== Staphylococcus aureus rocD (Ornithine aminotransferase) ==

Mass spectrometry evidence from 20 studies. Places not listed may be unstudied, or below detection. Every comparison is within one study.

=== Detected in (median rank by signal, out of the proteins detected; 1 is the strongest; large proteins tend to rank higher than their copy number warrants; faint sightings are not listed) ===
• cultured cells | rank 190 of 1300 (16 studies, middle half 47 to 530)

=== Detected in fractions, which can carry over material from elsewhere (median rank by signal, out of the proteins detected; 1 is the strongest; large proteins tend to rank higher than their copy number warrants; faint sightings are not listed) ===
• cultured cells, insoluble fraction | rank 37 of 600 (1 study)
• cultured cells, cell surface | rank 130 of 750 (1 study)

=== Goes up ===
• secreted proteins (TCA-precipitated culture supernatant) of Staphylococcus aureus USA300 LAC grown in TSB for 15 h; xdrA mutant vs wild type, stationary phase (15 h): 2.1-fold (n=3)
• ciprofloxacin-resistant Staphylococcus aureus (strain NCTC 8325 background); A549 cell infection environment vs TSB medium: 2.5-fold (n=3)
• Staphylococcus aureus USA300 JE2 strains grown in Mueller-Hinton broth; monensin-resistant mutant 1 vs susceptible parent strain: 1.5-fold (n=2)
• Staphylococcus aureus USA300 JE2 strains grown in Mueller-Hinton broth; monensin-resistant mutant 3 vs susceptible parent strain: 1.4-fold (n=2)
• cells of Staphylococcus aureus USA300 LAC grown in TSB; 6 h vs 3 h of growth: 8.1-fold (n=4)
• cells of Staphylococcus aureus USA300 LAC grown in TSB; 16 h vs 3 h of growth: 18-fold (n=4)
• secreted proteins from Staphylococcus aureus USA300 LAC cultures grown in TSB; 16 h vs 3 h of growth: 9-fold (n=4)
• Staphylococcus aureus JE2 (MRSA) cultures grown on agar; growth on bovine serum vs growth on BHI: 1.6-fold (n=5)

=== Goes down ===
• Staphylococcus aureus cultures exposed to acidic DMEM; pknB deletion vs wild type: 2.3-fold (n=4)
• ciprofloxacin-resistant Staphylococcus aureus (strain NCTC 8325 background) vs ciprofloxacin-sensitive Staphylococcus aureus (strain NCTC 8325 background); ciprofloxacin-resistant vs ciprofloxacin-sensitive strain, both in TSB medium: 2.3-fold (n=3)
• Staphylococcus aureus USA300 LAC wild-type cells grown in TSB; 500 µM 2,2-dipyridyl (6 h) vs untreated: 4.8-fold (n=3)
• Staphylococcus aureus JE2 (MRSA) cultures grown on agar; growth in milk vs growth on bovine serum: 1.7-fold (n=5)
• Staphylococcus aureus NCTC 8325 bacteria adhered to 3D-printed Ti-6Al-4V ELI surfaces for 8 h; TiO2 nanotube surface vs plain 3D-printed titanium surface: 1.9-fold (n=3)

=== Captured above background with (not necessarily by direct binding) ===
• probe-labelled proteins enriched from live Staphylococcus aureus USA300 TnpdxS cells; PL11 probe enrichment vs DMSO: 22-fold (n=3)